Chlorocebus sabaeus FKBP10 (Peptidylprolyl isomerase) [A0A0D9S2C3]

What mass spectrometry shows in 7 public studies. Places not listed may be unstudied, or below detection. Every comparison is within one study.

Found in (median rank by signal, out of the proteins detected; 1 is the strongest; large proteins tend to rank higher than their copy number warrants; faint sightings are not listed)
- COS-7 cells	rank 260 of 7900 (1 study)
- Vero E6 cells (Chlorocebus sabaeus with Severe acute respiratory syndrome coronavirus 2)	rank 550 of 2900 (6 studies, 280 to 1700)
- Vero E6 cells	rank 1600 of 5100 (2 studies, 1500 to 1700)